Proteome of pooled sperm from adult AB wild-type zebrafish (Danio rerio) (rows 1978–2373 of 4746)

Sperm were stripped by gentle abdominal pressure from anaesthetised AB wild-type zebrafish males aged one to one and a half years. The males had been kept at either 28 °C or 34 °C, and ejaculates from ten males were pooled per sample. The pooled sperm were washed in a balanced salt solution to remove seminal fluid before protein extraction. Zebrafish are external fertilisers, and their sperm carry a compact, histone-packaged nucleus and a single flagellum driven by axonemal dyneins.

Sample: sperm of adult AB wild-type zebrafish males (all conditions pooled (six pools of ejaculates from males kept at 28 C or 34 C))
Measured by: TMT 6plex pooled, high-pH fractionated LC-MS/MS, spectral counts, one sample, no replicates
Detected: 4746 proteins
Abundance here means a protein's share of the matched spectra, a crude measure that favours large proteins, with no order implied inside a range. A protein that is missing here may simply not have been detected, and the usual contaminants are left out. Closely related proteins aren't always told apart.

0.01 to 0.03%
gene,accession,protein_name
abcc1,A0A0R4IC81,Multidrug resistance-associated protein 1
abcf1,Q6NV15,ATP-binding cassette sub-family F member 1
acot9.2,Q32PS1,"Acyl-CoA thioesterase 9, tandem duplicate 2"
acsl1a,A0A8M2BFN1,Long-chain-fatty-acid--CoA ligase
adck5,F1Q5S6,AarF domain-containing kinase 5
afdna,A0A8M9PQ24,Afadin isoform X1
agpat5,F1QDN6,1-acyl-sn-glycerol-3-phosphate acyltransferase epsilon
akr1b1.1,Q6IQU1,Aldose reductase
aldh16a1,F1QGP1,"Aldehyde dehydrogenase 16 family, member A1"
aldh3a2a,Q90ZZ8,Aldehyde dehydrogenase
aldh3b1,Q7ZU10,Aldehyde dehydrogenase
anapc1,A0A2R8QA59,Anaphase-promoting complex subunit 1
ankfy1,A0A0R4IK06,Ankyrin repeat and FYVE domain-containing 1
ankmy1,A0A8M9PQ11,Ankyrin repeat and MYND domain-containing protein 1
anxa13,Q6PHG3,Annexin
appl1,A0A8M9PV15,DCC-interacting protein 13-alpha isoform X1
arb2a,Q7T297,Cotranscriptional regulator ARB2A homolog
arl2bp,Q7SYL1,ADP-ribosylation factor-like protein 2-binding protein
armc6,A0A8M3AQJ2,Armadillo repeat-containing protein 6
as3mt,Q29R95,Arsenite methyltransferase
atg3,Q6PFS7,Ubiquitin-like-conjugating enzyme ATG3
atl2,A8KAZ3,Atl2 protein
atp8b1,E7FFK0,Phospholipid-transporting ATPase
b2m,Q04475,Beta-2-microglobulin
babam2,Q568D5,BRISC and BRCA1-A complex member 2
bcam,A0A8M2B4H6,Basal cell adhesion molecule isoform X1
birc6,A0A8M9Q2B0,Baculoviral IAP repeat-containing protein 6 isoform X9
blvra,Q08CI5,Biliverdin reductase A
bpgm,Q6DHM0,Phosphoglycerate mutase
cab39l1,Q803V8,Cab39 protein
calr,F1Q8W8,Calreticulin
calub,Q7SXV9,Calumenin-B
capn5a,A0JMG3,Calpain-5
capn8,A0A8M1NYR6,Calpain-8
casp3a,Q98UI8,Caspase-3
cbsb,Q5EI65,Cystathionine beta-synthase
ccdc124,Q6PHE8,Coiled-coil domain-containing protein 124
ccdc47,Q66I12,PAT complex subunit CCDC47
cela1.3,A0A8M9PRR3,pancreatic elastase
cenpu,E7FCV0,Centromere protein U
cep350,A0A8M2BED4,Centrosome-associated protein 350 isoform X1
ces2b,A0A8M9PZ17,Uncharacterized protein ces2b
chchd6a,Q63ZW2,MICOS complex subunit mic25a
chd1l,Q7ZU90,Chromodomain-helicase-DNA-binding protein 1-like
chd4a,A0A8M9PRM2,DNA helicase
chmp2a,Q7ZW25,Charged multivesicular body protein 2a
ciao1,Q6P0D9,Probable cytosolic iron-sulfur protein assembly protein ciao1
ckma,A2BHA3,creatine kinase
cmbl,A7MBU9,Carboxymethylenebutenolidase homolog
cops7a,F6PBL6,COP9 constitutive photomorphogenic homolog subunit 7A
cops8,Q7ZUZ0,COP9 signalosome complex subunit 8
cpox,Q05AK3,coproporphyrinogen oxidase
cryz,A5PN39,"Crystallin, zeta (quinone reductase)"
cutc,Q5XJE1,Copper homeostasis protein cutC homolog
ddt,Q6IQL4,D-dopachrome decarboxylase
denr,Q6DH65,Density-regulated protein
dhrs1,Q6GQN9,Dehydrogenase/reductase (SDR family) member 1
dis3,E7FE01,DIS3 exosome endoribonuclease and 3'-5' exoribonuclease
dkc1,F1Q749,H/ACA ribonucleoprotein complex subunit DKC1
dnaja3a,A0A8M2BFS1,"DnaJ homolog subfamily A member 3, mitochondrial isoform X1"
dnm2a,A0A8M9PHT6,dynamin GTPase
drg2,Q6TH20,Developmentally-regulated GTP-binding protein 2
dtd2,Q68EL2,D-aminoacyl-tRNA deacylase 2
dync1li2,F1RB89,Dynein light intermediate chain
eci2,A0A8M1N0S4,"Enoyl-CoA delta isomerase 2, mitochondrial"
eif2s2,Q6NY78,Eukaryotic translation initiation factor 2 subunit 2
eif4bb,F1Q8G3,Eukaryotic translation initiation factor 4B isoform X1
eif4e1c,B8A6A1,Eukaryotic translation initiation factor 4E family member 1c
eif4h,A0A0R4IG09,Eukaryotic translation initiation factor 4H
eif5a2,Q7ZUP4,Eukaryotic translation initiation factor 5A
eif5b,A0A8M1QHW9,Eukaryotic translation initiation factor 5B
elavl1a,A0A8M2BIL8,ELAV-like protein
emc1,A0A8M2B912,ER membrane protein complex subunit 1
epn1a,A0A0R4IUB6,Epsin 1
erap1b,A0A8M1PE71,Aminopeptidase
exog,Q502K1,"Nuclease EXOG, mitochondrial"
f13a1b,A0A8M9QC25,Coagulation factor XIII A chain isoform X1
fbl,Q7ZTZ4,rRNA 2'-O-methyltransferase fibrillarin
fuk,A0A8M3B6Y7,L-fucose kinase
g3bp2a,A1L1U3,GTPase activating protein (SH3 domain) binding protein 2
galm,Q6DHD6,Aldose 1-epimerase
ganaba,A0A8M3BA22,Neutral alpha-glucosidase AB
gbp1,Q6DHP7,Guanylate binding protein 1 isoform X1
gcsha,Q5BJB5,Glycine cleavage system H protein
get3,Q6IQE5,ATPase GET3
gfm2,A0JMI9,"Ribosome-releasing factor 2, mitochondrial"
gfpt2,Q3S343,glutamine--fructose-6-phosphate transaminase (isomerizing)
glrx5,Q6PBM1,"Glutaredoxin-related protein 5, mitochondrial"
gls2b,A0A8M2BLA3,glutaminase
glyr1,Q5RKN4,Cytokine-like nuclear factor N-PAC
gmppb,Q6DBU5,Mannose-1-phosphate guanylyltransferase catalytic subunit beta
gmps,B8JLW8,GMP synthase (glutamine-hydrolyzing)
gpx4a,A0A8M1PAF3,Glutathione peroxidase
grb2b,Q6PC73,Growth factor receptor-bound protein 2
gtpbp3,Q501Z5,"5-taurinomethyluridine-[tRNA] synthase subunit GTPB3, mitochondrial"
hddc3,Q568P1,"Guanosine-3',5'-bis(diphosphate) 3'-pyrophosphohydrolase MESH1"
hibadha,Q6DC72,3-hydroxyisobutyrate dehydrogenase
hmgn6,E7FFT5,High mobility group nucleosome-binding domain 6
hnrnph1l,F1QFJ8,"Heterogeneous nuclear ribonucleoprotein H1,-like"
hook3,A0A8M6Z0P5,Protein Hook homolog 3
hsd17b4,A0A8M9PQQ8,Peroxisomal multifunctional enzyme type 2 isoform X1
ilkap,E7EY20,Integrin-linked kinase-associated serine/threonine phosphatase
intu,E7FCN8,Protein inturned
khdrbs1b,Q6NW62,"KH domain-containing, RNA-binding, signal transduction-associated 1b"
kpna3,Q8JFT7,Importin subunit alpha
llgl2,Q7SZE3,LLGL scribble cell polarity complex component 2
LOC100535353,A0A8M6Z144,Protein CutA homolog
LOC101884570,A0A8M9PL47,Uncharacterized protein
LOC101884921,A0A8M9PNG0,Lysophosphatidylcholine acyltransferase 1-like
LOC101886015,A0A8M9QB73,Protein diaphanous homolog 1-like
LOC103909810,A0A8M3ANV7,von Willebrand factor A domain-containing protein 5A-like
LOC110437749,A0A8M9Q7D7,Regulator of G-protein signaling protein-like
LOC110437768,A0A8M9QDX1,Dynein heavy chain domain-containing protein 1-like
LOC110438322,A0A8M9PWW9,Transmembrane protease serine 3-like
LOC562098,A0A8N7UTK4,BICD family-like cargo adapter 2
LOC567790,A0A8M3AI07,"Dynein heavy chain 11, axonemal"
lrrc59,Q6NWG1,Leucine-rich repeat-containing protein 59
luc7l,A0A8M2BA63,RNA-binding protein Luc7-like 1 isoform X1
ly75,F1QS24,Lymphocyte antigen 75
lygl1,Q6DH80,Lysozyme g
macroh2a1,Q1RLR9,Core histone macro-H2A
mark2b,A0A8M3BAY8,non-specific serine/threonine protein kinase
mdm1,Q5RHU7,Nuclear protein MDM1
mfap4.13,F8W539,Microfibril-associated glycoprotein 4
mfn2,A0A8M2BJP0,Mitofusin-2
mical1,E7F9T0,[F-actin]-monooxygenase mical1
micos13,Q1LUK1,MICOS complex subunit MIC13
mtarc1,Q58EJ9,Mitochondrial amidoxime-reducing component 1
mxb,Q800G8,Interferon-induced GTP-binding protein MxB
mycbp,Q24JV0,Zgc:136962
myhz1.1l,A0A8M9PJW6,"Myosin heavy chain, fast skeletal muscle"
nbn,Q5I2W8,Nibrin
ndufb5,A8E5B7,"NADH dehydrogenase [ubiquinone] 1 beta subcomplex subunit 5, mitochondrial"
neff1,Q7SZP4,Neurofilament light polypeptide
nenf,Q08CU3,Nenf protein
niban1a,A0A8M2B7L2,Protein Niban isoform X1
nmi,A0A8M9Q5Q4,N-myc-interactor
nmnat1,E9QH56,Nicotinamide-nucleotide adenylyltransferase
nphp1,Q08CL9,Nephrocystin-1
nudt9,F1QL34,"ADP-ribose pyrophosphatase, mitochondrial precursor"
nup85,Q6DBY0,Nuclear pore complex protein Nup85
nutf2,Q1LUT0,Nuclear transport factor 2
ogal,A0A0R4IC35,O-GlcNAcase-like
ostf1,Q6TGW5,Osteoclast-stimulating factor 1
otub1a,Q6DH16,Ubiquitin thioesterase
oxsr1b,Q6NWY2,Serine/threonine-protein kinase OSR1
papss2b,Q802U9,3'-phosphoadenosine 5'-phosphosulfate synthase 2
pcbd1,Q6PBI6,Pterin-4-alpha-carbinolamine dehydratase
pck2,Q6P3H6,phosphoenolpyruvate carboxykinase (GTP)
pde6d,Q6DH83,"Retinal rod rhodopsin-sensitive cGMP 3',5'-cyclic phosphodiesterase subunit delta"
pdk1,E7F3U3,Protein-serine/threonine kinase
pfdn1,Q5D016,Prefoldin subunit 1
pfdn6,Q7SX94,Prefoldin subunit 6
pigl,A0A8M1P3K2,N-acetylglucosaminylphosphatidylinositol deacetylase
pir,F1QLW3,Pirin
piwil1,Q8UVX0,Piwi-like protein 1
plcb3,A0A0R4IVA6,"1-phosphatidylinositol 4,5-bisphosphate phosphodiesterase"
plin3,F1QGJ3,Perilipin
plod3,A3KNH4,procollagen-lysine 5-dioxygenase
pof1b,A0A2R8PYS8,POF1B actin binding protein
pold3,A0A8M1N920,DNA polymerase delta subunit 3
ppifb,Q3B738,Peptidyl-prolyl cis-trans isomerase
ppox,Q32LU4,Protoporphyrinogen oxidase
ppp2r2d,Q6NY64,Serine/threonine-protein phosphatase 2A 55 kDa regulatory subunit B delta isoform
ppwd1,A5PL48,Peptidylprolyl isomerase domain and WD repeat-containing protein 1
prss59.1,F1R894,Trypsinogen 1a
psma6l,Q6GQM3,Proteasome subunit alpha type
pudp,Q503F9,Pseudouridine-5'-phosphatase
rab18a,Q6P129,"RAB18A, member RAS oncogene family"
rab1bb,Q4V984,Ras-related protein Rab-1A
rab3da,F6NMA7,Ras-related protein Rab-3
rab9a,Q0P458,"RAB9A, member RAS oncogene family"
rae1,Q7ZWF0,mRNA export factor
rars2,Q6PGW8,arginine--tRNA ligase
rfc5,Q6DRK4,Replication factor C (activator 1) 5
rimoc1,A8Y5U1,RAB7A-interacting MON1-CCZ1 complex subunit 1
rnaseh2b,A0A8M9QJJ8,Ribonuclease H2 subunit B
rpa2,Q504I6,Replication factor A protein 2
rpl11,Q6IQI6,Large ribosomal subunit protein uL5
rpl18,Q6DGL0,Ribosomal protein L18
rpl27,Q7ZV82,Large ribosomal subunit protein eL27
rps28,Q6PBK3,Small ribosomal subunit protein eS28
rps7,P62084,Small ribosomal subunit protein eS7
rpz4,F1R3H1,Rapunzel 4
rpz5,A8KB57,Rapunzel 5
sbf2,E7F4G2,Myotubularin-related protein 13 isoform X1
sclt1,E7EZ46,Sodium channel and clathrin linker 1
sco1,E7FD19,"Protein SCO1 homolog, mitochondrial"
sec23a,Q7SZE5,Protein transport protein Sec23A
seh1l,Q6TGU2,Nucleoporin SEH1
sephs3,Q66I14,"Selenide, water dikinase 3"
septin10,Q568B3,Septin
septin3,A2BGU8,Neuronal-specific septin-3
serpinf2a,F6NQ58,Alpha-2-antiplasmin
serpinh1a,A8WFU6,Serpin H1
si:ch211-107e6.5,X1WE57,Si:ch211-107e6.5
si:ch211-125e6.11,B3DIG2,Si:ch211-125e6.11
si:ch211-13c6.2,F6NW08,Si:ch211-13c6.2
si:ch211-152p11.4,A3KPZ9,Novel protein similar to vertebrate regulator of G-protein signalling family
si:ch211-196h16.5,A0A8N7UUW9,"NACHT, LRR and PYD domains-containing protein 12-like"
si:ch211-198n5.11,A9C3S0,methylcrotonoyl-CoA carboxylase
si:ch211-202m22.1,A0A8M9QNU0,non-specific serine/threonine protein kinase
si:ch211-210c8.6,A0A8M9PFL7,Uncharacterized protein si:ch211-210c8.6
si:dkey-175d9.2,X1WE97,Si:dkey-175d9.2
si:dkey-238c7.16,A3KNR2,Novel protein
si:dkey-76p14.2,A0A8N7TF22,Purine nucleoside phosphorylase 4a isoform X1
si:dkey-96g2.1,X1WGQ3,Si:dkey-96g2.1
skic3,E7F2R1,Tetratricopeptide repeat domain 37
slc30a9,Q5PQZ3,"Proton-coupled zinc antiporter SLC30A9, mitochondrial"
snf8,Q5U3V9,Vacuolar-sorting protein SNF8
srp68,A7YYE9,Signal recognition particle subunit SRP68
srsf6b,Q5M9N3,Serine and arginine rich splicing factor 6b
srsf7a,Q6P0K2,Serine and arginine-rich-splicing factor 7a
srsf7b,Q4V8Q5,Serine and arginine-rich-splicing factor 7b
stat3,A0A8M2BB24,Signal transducer and activator of transcription
stim1a,A0A8M2BKP3,Stromal interaction molecule 1 isoform X1
stoml3b,Q568N1,Zgc:110200
sumo3/sumo3l,Q6DI05,Small ubiquitin-related modifier 3
sun1a,A0A8M3B4H1,SUN domain-containing protein 1 isoform X1
sympk,A0A0R4I9D6,Symplekin
tap1,E7F8A9,Antigen peptide transporter 1
tbc1d31,E7F0J3,TBC1 domain family member 31
tbcb,Q803K6,Tbcb protein
tcea1,Q7T3C1,Transcription elongation factor
tcea2,F1QTS2,Transcription elongation factor
thnsl1,A0A8M2B9Q7,Threonine synthase-like 1
thop1,E7EZ90,Thimet oligopeptidase 1
tigara,Q29RA5,"Probable fructose-2,6-bisphosphatase TIGAR A"
timeless,E7FGL0,Protein timeless homolog
tiprl,F1QRY4,TIP41-like protein
tkta,E7F8S4,Transketolase
tmed2,A0A8M9Q5S5,Transmembrane emp24 domain-containing protein 2 isoform X1
tmed9,Q561X2,Tmed9 protein
tmod2,Q66I39,Tropomodulin-2
tmx3b,Q0IIP9,protein disulfide-isomerase
tnfaip2a,A0A8M2B7A4,Tumor necrosis factor alpha-induced protein 2 isoform X1
tomm40,A0A8M6Z1R1,Mitochondrial import receptor subunit TOM40 homolog
tsnaxip1,A5WVR3,Translin-associated factor X-interacting protein 1
txndc12,Q503D8,Thioredoxin domain-containing protein 12
txndc17,Q6DBT3,Thioredoxin domain-containing protein 17
ube2g1a,Q7ZVK2,Ubiquitin-conjugating enzyme E2 G1
ugl,A0A0R4IAX5,malate synthase
unm_sa911,A0A8M9P9Q7,Guanylate-binding protein 1-like
usp24,F1Q6K1,Ubiquitin carboxyl-terminal hydrolase 24 isoform X1
vbp1,Q503D5,Prefoldin subunit 3
wu:fb58f07,A2RV44,Uncharacterized protein LOC100009654
xab2,Q1LY92,Pre-mRNA-splicing factor SYF1
xpo1a,E7F0E8,"Exportin 1 (CRM1 homolog, yeast) a"
zgc:112271,Q502F6,BolA-like protein 2
zgc:162184,A4QNV6,Uncharacterized protein LOC559822
zgc:172051,A0A8M6YV73,Uncharacterized protein isoform X1
zgc:173729,A7MCE3,Serpin B6
zgc:65873,Q7SZP2,UPF0690 protein C1orf52 homolog
zgc:77739,Q6P2T7,UPF0462 protein C4orf33 homolog
zgc:86794,Q568E7,Uncharacterized protein LOC550490
zmpste24,Q802Z1,CAAX prenyl protease

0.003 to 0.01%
symbol,accession,name
ace2,E7F9E5,Angiotensin-converting enzyme
adprh,Q6DBR3,ADP-ribosylarginine hydrolase
akr7a3,Q6DHD5,Aflatoxin B1 aldehyde reductase member 2
ambp,A7E2Q2,Protein AMBP
ap1m1,A0A0R4IRS1,AP-1 complex subunit mu-1
api5,R4GDP5,Apoptosis inhibitor 5
arfip1,A0A8M2BI30,Arfaptin-1 isoform X1
arhgap1,Q568D8,Arhgap1 protein
arl6ip6,E7F1I2,ADP-ribosylation factor-like 6-interacting protein 6
arl8ba,Q6NZW8,ADP-ribosylation factor-like protein 8B-A
arpc5b,Q7ZWH4,Actin-related protein 2/3 complex subunit 5
baiap2a,A0A8M2BAV5,Brain-specific angiogenesis inhibitor 1-associated protein 2
bhmt,Q32LQ4,Betaine--homocysteine S-methyltransferase 1
brox,A3KQV2,BRO1 domain-containing protein BROX
camk2g1,A0A8M2B2E6,calcium/calmodulin-dependent protein kinase
casp22,A0A8M1P825,Si:dkey-103e21.5
casp7,Q503H4,"Caspase 7, apoptosis-related cysteine peptidase"
cb604,F1QLP5,Breast carcinoma-amplified sequence 1 isoform X2
cbx5,A1L223,Cbx5 protein
cd99,A0JMK7,CD99 molecule precursor
cel.2,A0A8M9PQY7,Carboxylic ester hydrolase
cenpa,Q803H4,Histone H3-like centromeric protein A
cep78,F1Q543,Centrosomal protein 78
cfap68,A0A0G2L2X8,Expressed sequence EH456644
cfd,Q6DBS8,Complement factor D (adipsin)
clint1a,Q6DRL7,Clathrin interactor 1
cngk,A0A8M9QP10,Cyclic nucleotide-gated cation channel alpha-3-like
coro1cb,A0A8M9QEN6,Coronin
cpne3,F1Q9D2,Copine III
ctrl,Q66HW9,Chymotrypsin-like
ddx1,F1R2L8,ATP-dependent RNA helicase DDX1
dnajc21,Q6PGY5,DnaJ homolog subfamily C member 21
dnajc7,A0A0R4IFJ1,"DnaJ (Hsp40) homolog, subfamily C, member 7"
dsc2l,F1QSQ0,Desmocollin 2-like protein
eef2l2,A0A8N7UVM4,Elongation factor 2
eif1axb,Q4V9N9,Eukaryotic translation initiation factor 4C
eif2b4,A0A8M2B7A1,Translation initiation factor eIF2B subunit delta
emb,A4JYI4,Embigin precursor
eps15l1a,A0A8M9PFY2,Epidermal growth factor receptor substrate 15-like 1 isoform X1
erap2,A0A8M2BCU9,Aminopeptidase
f10,F1QLC3,coagulation factor Xa
fdps,Q4V916,Farnesyl pyrophosphate synthase
ghdc,F1QSN8,GH3 domain-containing
gldc,Q6PFN9,glycine dehydrogenase (aminomethyl-transferring)
gnaia,Q7ZW82,"Guanine nucleotide-binding protein (G protein), alpha-inhibiting activity polypeptide a"
gpd1a,Q567A1,Glycerol-3-phosphate dehydrogenase
gpx3,A0A8M1NIR5,Glutathione peroxidase
grna,A0A8M3B8B0,Granulin-a isoform X1
hdac1,A0A2R8QIW0,Histone deacetylase
hebp2,Q7ZVA9,Heme-binding protein 2
hgs,A0A8M9PVZ9,Hepatocyte growth factor-regulated tyrosine kinase substrate
hip1rb,A0A0R4IKR8,Huntingtin-interacting protein 1-related b
hmgn1a,A0A0R4IWN8,Non-histone chromosomal protein HMG-17
hnrnpa0b,Q6NYW8,Heterogeneous nuclear ribonucleoprotein A0
hnrnpm,F1R2E0,Heterogeneous nuclear ribonucleoprotein M
hoatz,A5PN52,Cilia- and flagella-associated protein HOATZ
hyi,Q7T3H9,Putative hydroxypyruvate isomerase
iba57,B8JMH0,"Iron-sulfur cluster assembly factor IBA57, mitochondrial"
ifi44c2,B0S6B5,Interferon induced protein 44c2
ilf3a,F1QZW7,Interleukin enhancer binding factor 3a isoform X1
ints3,Q1LXC9,Integrator complex subunit 3
ipo8,A5WW24,Importin-8
isoc1,Q08C33,Isochorismatase domain-containing protein 1
itgav,Q3LTM3,Integrin alpha V
lasp1,Q6NYJ1,LIM and SH3 domain protein 1
LOC100151328,A0A8M6Z6N8,B-cell receptor CD22
LOC103911364,A0A8M9PNX7,Protein NLRC3-like
lratb.1,A0A0R4IX64,Si:ch73-132f6.5
lztfl1,Q7ZV21,Leucine zipper transcription factor-like protein 1
mat2al,Q1RLT0,S-adenosylmethionine synthase
mcmbp,Q803A6,Mini-chromosome maintenance complex-binding protein
mgst3a,Q7ZUH8,Microsomal glutathione S-transferase 3
mmaa,A7MBT8,"Methylmalonic aciduria type A protein, mitochondrial"
mpst,A4QP04,Sulfurtransferase
mrpl12,X1WHQ5,"39S ribosomal protein L12, mitochondrial isoform X1"
msto1,Q1L908,Protein misato homolog 1
mtx2,Q6WFZ4,Metaxin-2
muc2.1,A0A8M9PVR3,Mucin-2
muc5fl,A0A8M1RLH6,Intestinal mucin-like protein isoform X1
myh14,A0A8M3AQG4,Myosin-10 isoform X1
napsa,Q6PGT7,Napsin-A precursor
narfl,A2RRV9,Cytosolic Fe-S cluster assembly factor narfl
ndrg2,Q5PR98,Protein NDRG2
ndufb7,Q6P6E5,NADH dehydrogenase [ubiquinone] 1 beta subcomplex subunit 7
ndufb8,Q6P5L5,"NADH dehydrogenase [ubiquinone] 1 beta subcomplex subunit 8, mitochondrial"
neil1,Q6TGW9,Endonuclease 8-like 1
neu3.2,Q4V9A4,exo-alpha-sialidase
nhlrc2,A0A8M3BE96,NHL repeat-containing protein 2
nif3l1,Q4KMJ5,NIF3-like protein 1
nt5c1ba,A4QP92,"5'-nucleotidase, cytosolic IB a"
nt5c2l1,A0A8M9QGL3,"5'-nucleotidase, cytosolic II, like 1 isoform X1"
nt5dc1,A7MBY0,5'-nucleotidase domain-containing protein 1
pgrmc1,Q5U3G0,Membrane-associated progesterone receptor component 1
pik3c2a,A0A8M2B5U1,Phosphatidylinositol 4-phosphate 3-kinase C2 domain-containing subunit alpha isoform X1
plp2b,B0S6H4,Proteolipid protein 2
ppp1r12a,Q6DRG7,Protein phosphatase 1 regulatory subunit 12A
ppt1,F1R8J6,Palmitoyl-protein thioesterase 1
prkdc,E7F4J7,DNA-dependent protein kinase catalytic subunit
psmb8a,O57330,Proteasome subunit beta
psme4a,A0A0R4IAF6,Proteasome activator complex subunit 4A
ptprc,A0A8M9PK73,Receptor-type tyrosine-protein phosphatase C isoform X1
ptrh2,F1Q6B2,peptidyl-tRNA hydrolase
purba,A0A0R4IS70,Purine-rich element binding protein B-like
pxna,Q6R3L1,Paxillin
pycr1a,Q6P971,Pyrroline-5-carboxylate reductase
rpap3,F1R498,RNA polymerase II-associated protein 3
rps21,Q7ZUG5,Small ribosomal subunit protein eS21
sae1,Q6IQS6,SUMO-activating enzyme subunit 1
scp2b,Q5XJS3,Sterol carrier protein 2b
sec61b,Q6DGH3,Protein transport protein Sec61 subunit beta
selenof,Q802F3,Selenoprotein F
serhl,A2BGU9,Serine hydrolase-like protein
si:ch211-14a17.10,A0A8M9PPZ9,Restin homolog isoform X2
si:ch211-175m2.5,E7F1Z3,Si:ch211-175m2.5
si:ch211-240l19.8,Q5RI57,Novel protein
si:dkey-243i1.1,X1WC30,Protein moonraker isoform X1
si:dkey-34o23.2,A0A8M1RJ94,Uncharacterized protein
si:dkey-92i17.2,A0A8M1RKM6,Uncharacterized protein si:dkey-92i17.2 isoform X1
snrpd2,Q567V5,Small nuclear ribonucleoprotein Sm D2
snx12,Q803J1,Snx12 protein
snx3,Q3B7E7,Sorting nexin-3
spartb,Q0P3W0,Spartin
spg7,E7F2S4,Paraplegin isoform X1
tardbpa,A0A8M9PSZ1,TAR DNA-binding protein 43
timm13,Q6DGJ3,Mitochondrial import inner membrane translocase subunit Tim13
timm8a,Q6DEM5,Mitochondrial import inner membrane translocase subunit Tim8 A
tm9sf3,Q7ZV33,Transmembrane 9 superfamily member
tmpoa,Q5RGX4,Thymopoietin a
tmtc3,E7FG92,dolichyl-phosphate-mannose--protein mannosyltransferase
tpm4b,A0A1L6UW65,Tropomyosin 4-2alpha
twf1a,Q6PEI5,Twinfilin-1
uacab,A0A286Y884,Uveal autoantigen with coiled-coil domains and ankyrin repeats b
ube2v1,Q3B7F0,Ubiquitin-conjugating enzyme E2 variant 1
uimc1,A0A8M1RMY1,BRCA1-A complex subunit RAP80
vps13d,A0A8M1QUR7,Vacuolar protein sorting-associated protein 13D isoform X1
vps45,A8E7N5,Vacuolar protein sorting 45 homolog
wu:fi14d06,F1R916,Zgc:66473
xylb,Q7T342,Xylulose kinase
zgc:171772,A7YY10,60S ribosomal protein L37a
zgc:65997,Q6PHI2,Uncharacterized protein LOC794398